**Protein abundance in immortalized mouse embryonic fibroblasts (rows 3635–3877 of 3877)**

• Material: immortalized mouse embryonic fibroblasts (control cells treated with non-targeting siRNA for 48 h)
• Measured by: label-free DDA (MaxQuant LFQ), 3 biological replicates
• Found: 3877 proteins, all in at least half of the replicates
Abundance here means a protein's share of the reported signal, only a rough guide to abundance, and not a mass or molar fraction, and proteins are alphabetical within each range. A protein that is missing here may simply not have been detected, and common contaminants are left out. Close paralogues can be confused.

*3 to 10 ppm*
• Aasdhppt (L-aminoadipate-semialdehyde dehydrogenase-phosphopantetheinyl transferase)
• Abhd17b (Alpha/beta hydrolase domain-containing protein 17B)
• Acyp1 (Acylphosphatase-1)
• Adprs (ADP-ribosylhydrolase ARH3)
• Aebp1 (Adipocyte enhancer-binding protein 1)
• Afg3l2 (Mitochondrial inner membrane m-AAA protease component AFG3L2)
• Agpat4 (1-acyl-sn-glycerol-3-phosphate acyltransferase delta)
• Alg11 (GDP-Man:Man(3)GlcNAc(2)-PP-Dol alpha-1,2-mannosyltransferase)
• Alkbh3 (Alpha-ketoglutarate-dependent dioxygenase alkB homolog 3)
• Amfr (E3 ubiquitin-protein ligase AMFR)
• Apobr (Apolipoprotein B receptor)
• Apool (MICOS complex subunit Mic27)
• Arhgap10 (Rho GTPase-activating protein 10)
• Arhgap12 (Rho GTPase-activating protein 12)
• Armc10 (Armadillo repeat-containing protein 10)
• Arsa (Arylsulfatase A)
• Atg2b (Autophagy-related protein 2 homolog B)
• Atp11c (Phospholipid-transporting ATPase 11C)
• Atp5mj (ATP synthase F(0) complex subunit j, mitochondrial)
• Bclaf3 (BCLAF1 and THRAP3 family member 3)
• Birc5 (Baculoviral IAP repeat-containing protein 5)
• Bloc1s5 (Biogenesis of lysosome-related organelles complex 1 subunit 5)
• Bltp3b (Bridge-like lipid transfer protein family member 3B)
• Brwd1 (Bromodomain and WD repeat-containing protein 1)
• Bub1 (Mitotic checkpoint serine/threonine-protein kinase BUB1)
• Bud23 (18S rRNA (guanine-N(7))-methyltransferase)
• Ccdc102a (Coiled-coil domain-containing protein 102A)
• Ccm2 (Cerebral cavernous malformations protein 2 homolog)
• Cdc42se2 (CDC42 small effector protein 2)
• Cdca8 (Borealin)
• Chd8 (Chromodomain-helicase-DNA-binding protein 8)
• Chek1 (Serine/threonine-protein kinase Chk1)
• Chka (Choline kinase alpha)
• Cisd3 (CDGSH iron-sulfur domain-containing protein 3, mitochondrial)
• Cmas (N-acylneuraminate cytidylyltransferase)
• Cnot11 (CCR4-NOT transcription complex subunit 11)
• Cog1 (Conserved oligomeric Golgi complex subunit 1)
• Cog5 (Conserved oligomeric Golgi complex subunit 5)
• Cog6 (Conserved oligomeric Golgi complex subunit 6)
• Col3a1 (Collagen alpha-1(III) chain)
• Col4a2 (Collagen alpha-2(IV) chain)
• Cript (Cysteine-rich PDZ-binding protein)
• Ctu2 (Cytoplasmic tRNA 2-thiolation protein 2)
• Cwc25 (Pre-mRNA-splicing factor CWC25 homolog)
• Daglb (Diacylglycerol lipase-beta)
• Diaph2 (Protein diaphanous homolog 2)
• Dlg3 (Disks large homolog 3)
• Dnaaf10 (Dynein axonemal assembly factor 10)
• Dusp12 (Dual specificity protein phosphatase 12)
• Emc7 (Endoplasmic reticulum membrane protein complex subunit 7)
• Epc2/Epc1 (Enhancer of polycomb homolog 2)
• Erlec1 (Endoplasmic reticulum lectin 1)
• Exoc6 (Exocyst complex component 6)
• Fam118a (Protein FAM118A)
• Fam193a (Protein FAM193A)
• Fam234a (Protein FAM234A)
• Fbxo21 (F-box only protein 21)
• Fem1b (Protein fem-1 homolog B)
• Fer (Tyrosine-protein kinase Fer)
• Flywch1 (FLYWCH-type zinc finger-containing protein 1)
• Gadd45gip1 (Large ribosomal subunit protein mL64)
• Gbe1 (1,4-alpha-glucan-branching enzyme)
• Gga3 (ADP-ribosylation factor-binding protein GGA3)
• Gne (Bifunctional UDP-N-acetylglucosamine 2-epimerase/N-acetylmannosamine kinase)
• Gpx8 (Probable glutathione peroxidase 8)
• Grem1/Grem2 (Gremlin-1)
• Gtse1 (G2 and S phase-expressed protein 1)
• Haus3 (HAUS augmin-like complex subunit 3)
• Hax1 (HCLS1-associated protein X-1)
• Hsd17b11/Hsd17b13 (Estradiol 17-beta-dehydrogenase 11)
• Hsd17b7 (3-keto-steroid reductase/17-beta-hydroxysteroid dehydrogenase 7)
• Ift27 (Intraflagellar transport protein 27 homolog)
• Ikbkb (Inhibitor of nuclear factor kappa-B kinase subunit beta)
• Ints15 (Integrator complex subunit 15)
• Ints8 (Integrator complex subunit 8)
• Iqsec1 (IQ motif and SEC7 domain-containing protein 1)
• Irf2bp1 (Interferon regulatory factor 2-binding protein 1)
• Isg20l2 (Interferon-stimulated 20 kDa exonuclease-like 2)
• Jade3 (Protein Jade-3)
• Jak1 (Tyrosine-protein kinase JAK1)
• Khdc4 (KH homology domain-containing protein 4)
• Kif13a (Kinesin-like protein KIF13A)
• Kif14 (Kinesin-like protein KIF14)
• Kyat3 (Kynurenine--oxoglutarate transaminase 3)
• Lgalsl (Galectin-related protein)
• Lpgat1 (Acyl-CoA:lysophosphatidylglycerol acyltransferase 1)
• Man2b2 (Epididymis-specific alpha-mannosidase)
• Map3k4 (Mitogen-activated protein kinase kinase kinase 4)
• Mapk8ip3 (C-Jun-amino-terminal kinase-interacting protein 3)
• Mapkap1 (Target of rapamycin complex 2 subunit MAPKAP1)
• Mea1 (Male-enhanced antigen 1)
• Meak7 (MTOR-associated protein MEAK7)
• Mex3d/Mex3b/Mex3c (RNA-binding protein MEX3D)
• Mfn2 (Mitofusin-2)
• Mia2 (Melanoma inhibitory activity protein 2)
• Micu1 (Calcium uptake protein 1, mitochondrial)
• Mrpl13 (Large ribosomal subunit protein uL13m)
• Mrpl51 (Large ribosomal subunit protein mL51)
• Mrpl57 (Large ribosomal subunit protein mL63)
• Mrps21 (Small ribosomal subunit protein bS21m)
• Msln (Mesothelin)
• Mtfr1l (Mitochondrial fission regulator 1-like)
• Mtres1 (Mitochondrial transcription rescue factor 1)
• Myd88 (Myeloid differentiation primary response protein MyD88)
• Myo1d (Unconventional myosin-Id)
• Ncor1 (Nuclear receptor corepressor 1)
• Ndufa7 (NADH dehydrogenase [ubiquinone] 1 alpha subcomplex subunit 7)
• Nek9 (Serine/threonine-protein kinase Nek9)
• Nfyc (Nuclear transcription factor Y subunit gamma)
• Nid1 (Nidogen-1)
• Nr2f2/Nr2f1 (COUP transcription factor 2)
• Nsd3 (Histone-lysine N-methyltransferase NSD3)
• Nsmce1 (Non-structural maintenance of chromosomes element 1 homolog)
• Ntan1 (Protein N-terminal asparagine amidohydrolase)
• Optn (Optineurin)
• Osbpl8 (Oxysterol-binding protein-related protein 8)
• Pals1 (Protein PALS1)
• Pals2 (Protein PALS2)
• Parg (Poly(ADP-ribose) glycohydrolase)
• Parp9 (Protein mono-ADP-ribosyltransferase PARP9)
• Parvb (Beta-parvin)
• Pccb (Propionyl-CoA carboxylase beta chain, mitochondrial)
• Pdcl (Phosducin-like protein)
• Pde6d (Retinal rod rhodopsin-sensitive cGMP 3',5'-cyclic phosphodiesterase subunit delta)
• Pggt1b (Geranylgeranyl transferase type-1 subunit beta)
• Phaf1 (Phagosome assembly factor 1)
• Piezo1 (Piezo-type mechanosensitive ion channel component 1)
• Pigt (GPI-anchor transamidase component PIGT)
• Pinx1 (PIN2/TERF1-interacting telomerase inhibitor 1)
• Pip4p2 (Type 2 phosphatidylinositol 4,5-bisphosphate 4-phosphatase)
• Plat (Tissue-type plasminogen activator)
• Plekhf1 (Pleckstrin homology domain-containing family F member 1)
• Polb (DNA polymerase beta)
• Pole2 (DNA polymerase epsilon subunit 2)
• Ppp1r12c (Protein phosphatase 1 regulatory subunit 12C)
• Ppp1r21 (Protein phosphatase 1 regulatory subunit 21)
• Ppp2r5a (Serine/threonine-protein phosphatase 2A 56 kDa regulatory subunit alpha isoform)
• Ppp2r5e (Serine/threonine-protein phosphatase 2A 56 kDa regulatory subunit epsilon isoform)
• Prcp (Lysosomal Pro-X carboxypeptidase)
• Ptpra (Receptor-type tyrosine-protein phosphatase alpha)
• Q3UE31 (Uncharacterized protein KIAA0930 homolog)
• Q91V76 (Ester hydrolase C11orf54 homolog)
• Q9D937 (Uncharacterized protein C11orf98 homolog)
• R3hcc1 (R3H and coiled-coil domain-containing protein 1)
• Rab11fip5 (Rab11 family-interacting protein 5)
• Rab23 (Ras-related protein Rab-23)
• Rab8b (Ras-related protein Rab-8B)
• Rbl1 (Retinoblastoma-like protein 1)
• Rbsn (Rabenosyn-5)
• Rilpl1 (RILP-like protein 1)
• Rnf126 (E3 ubiquitin-protein ligase RNF126)
• Rnf25 (E3 ubiquitin-protein ligase RNF25)
• Rnf7 (RING-box protein 2)
• Ror2 (Tyrosine-protein kinase transmembrane receptor ROR2)
• rp9 (Retinitis pigmentosa 9 protein homolog)
• Rpp25l (Ribonuclease P protein subunit p25-like protein)
• Rprd1a (Regulation of nuclear pre-mRNA domain-containing protein 1A)
• Rps6kb2 (Ribosomal protein S6 kinase beta-2)
• Scaf4 (SR-related and CTD-associated factor 4)
• Sec14l2 (SEC14-like protein 2)
• Sin3b (Paired amphipathic helix protein Sin3b)
• Ska3 (SKA complex subunit 3)
• Skp2 (S-phase kinase-associated protein 2)
• Slc25a17 (Peroxisomal membrane protein PMP34)
• Slc9a1 (Sodium/hydrogen exchanger 1)
• Slmap (Sarcolemmal membrane-associated protein)
• Smg1 (Serine/threonine-protein kinase SMG1)
• Smg9 (Nonsense-mediated mRNA decay factor SMG9)
• Snapin (SNARE-associated protein Snapin)
• Snta1 (Alpha-1-syntrophin)
• Snx17 (Sorting nexin-17)
• Snx24 (Sorting nexin-24)
• Sowahc (Ankyrin repeat domain-containing protein SOWAHC)
• Sp2 (Transcription factor Sp2)
• Srsf4 (Serine/arginine-rich splicing factor 4)
• Stat2 (Signal transducer and activator of transcription 2)
• Stk25 (Serine/threonine-protein kinase 25)
• Stx8 (Syntaxin-8)
• Taf5 (Transcription initiation factor TFIID subunit 5)
• Tars2 (Threonine--tRNA ligase, mitochondrial)
• Tbl1xr1 (F-box-like/WD repeat-containing protein TBL1XR1)
• Telo2 (Telomere length regulation protein TEL2 homolog)
• Terf2 (Telomeric repeat-binding factor 2)
• Tfeb (Transcription factor EB)
• Tgfbr2 (TGF-beta receptor type-2)
• Timm29 (Mitochondrial import inner membrane translocase subunit Tim29)
• Tmem87a (Transmembrane protein 87A)
• Tmx2 (Thioredoxin-related transmembrane protein 2)
• Tor3a (Torsin-3A)
• Tprkb (EKC/KEOPS complex subunit Tprkb)
• Traf2 (TNF receptor-associated factor 2)
• Trappc1 (Trafficking protein particle complex subunit 1)
• Trappc13 (Trafficking protein particle complex subunit 13)
• Trappc6b (Trafficking protein particle complex subunit 6B)
• Tsc1 (Hamartin)
• Ttc33 (Tetratricopeptide repeat protein 33)
• Txlng (Gamma-taxilin)
• Usp16 (Ubiquitin carboxyl-terminal hydrolase 16)
• Usp3 (Ubiquitin carboxyl-terminal hydrolase 3)
• Vkorc1l1 (Vitamin K epoxide reductase complex subunit 1-like protein 1)
• Vps39 (Vam6/Vps39-like protein)
• Wdr37 (WD repeat-containing protein 37)
• Wdr45 (WD repeat domain phosphoinositide-interacting protein 4)
• Wdr59 (GATOR2 complex protein WDR59)
• Wipf2 (WAS/WASL-interacting protein family member 2)
• Wtap (Pre-mRNA-splicing regulator WTAP)
• Zdhhc5 (Palmitoyltransferase ZDHHC5)
• Zfyve16 (Zinc finger FYVE domain-containing protein 16)
• Znhit6 (Box C/D snoRNA protein 1)

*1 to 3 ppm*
• Arnt (Aryl hydrocarbon receptor nuclear translocator)
• Atrn (Attractin)
• Bag4 (BAG family molecular chaperone regulator 4)
• Cenpc (Centromere protein C)
• Cnnm4 (Metal transporter CNNM4)
• Dhrs7b (Dehydrogenase/reductase SDR family member 7B)
• Dtnb (Dystrobrevin beta)
• Eef2k (Eukaryotic elongation factor 2 kinase)
• Gmpr (GMP reductase 1)
• Ip6k1 (Inositol hexakisphosphate kinase 1)
• Leng8 (Leukocyte receptor cluster member 8 homolog)
• Map4k3 (Mitogen-activated protein kinase kinase kinase kinase 3)
• Mib1 (E3 ubiquitin-protein ligase MIB1)
• Mical2 ([F-actin]-monooxygenase MICAL2)
• Mrpl11 (Large ribosomal subunit protein uL11m)
• Ndufaf7 (Protein arginine methyltransferase NDUFAF7, mitochondrial)
• Pik3r2 (Phosphatidylinositol 3-kinase regulatory subunit beta)
• Plekho1 (Pleckstrin homology domain-containing family O member 1)
• Ptprf (Receptor-type tyrosine-protein phosphatase F)
• Rabgap1l (Rab GTPase-activating protein 1-like)
• Ralbp1 (RalA-binding protein 1)
• Ripor2 (Rho family-interacting cell polarization regulator 2)
• Smg5 (Nonsense-mediated mRNA decay factor SMG5)
• Snx30 (Sorting nexin-30)
• Srfbp1 (Serum response factor-binding protein 1)
• Syde1 (Rho GTPase-activating protein SYDE1)
• Taf1 (Transcription initiation factor TFIID subunit 1)
• Tank (TRAF family member-associated NF-kappa-B activator)
• Tdrd3 (Tudor domain-containing protein 3)
• Tmem63b (Mechanosensitive cation channel TMEM63B)
• Trappc12 (Trafficking protein particle complex subunit 12)
• Vipas39 (Spermatogenesis-defective protein 39 homolog)
• Znf609 (Zinc finger protein 609)

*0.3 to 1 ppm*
• Dnajb14 (DnaJ homolog subfamily B member 14)